**Pold2, DNA polymerase delta subunit 2 in Rattus norvegicus**

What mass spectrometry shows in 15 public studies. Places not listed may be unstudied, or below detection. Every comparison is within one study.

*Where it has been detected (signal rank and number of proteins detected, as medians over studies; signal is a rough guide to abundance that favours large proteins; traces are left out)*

thymus: no. 1100 of 3800 (1 study)
heart primordium: no. 1500 of 7200 (1 study)
primitive heart tube: no. 1900 of 7100 (1 study)
spermatids: no. 1700 of 4200 (1 study)
spermatocytes: no. 1800 of 4300 (1 study)
Sertoli cells: no. 2100 of 4400 (1 study)
astrocytes: no. 2000 of 3700 (1 study)
PC12 cells: no. 2100 of 3900 (1 study)
spleen: no. 1800 of 2600 (1 study)
INS-1E cells: no. 3700 of 10000 (1 study)
INS-1 832/13 cells: no. 2200 of 3200 (1 study)
testis: no. 3400 of 5600 (1 study)
INS-1 cells: no. 3200 of 5000 (1 study)
NR8383 cells: no. 3900 of 6000 (1 study)
cultured neuronal cells: no. 4100 of 6300 (1 study)
bone marrow mesenchymal stromal cells: no. 4900 of 7300 (1 study)

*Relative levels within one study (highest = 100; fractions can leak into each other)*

fractions of INS-1E cells: cytoplasm 100, whole 71, nucleus 29, membranes 20

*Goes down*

lungs of neonatal rats; bronchopulmonary dysplasia model with vehicle vs sham: quantified only in Sham (n=6)
rat PC12 cells (total cell lysate); ATG5 knockout vs wild type: 2× (n=3)

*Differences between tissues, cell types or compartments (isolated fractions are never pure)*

Rattus norvegicus INS-1E cells; membrane fraction vs total lysate: 4.3× lower (n=3)
Rattus norvegicus INS-1E cells; nucleus vs total lysate: 2.5× lower (n=3)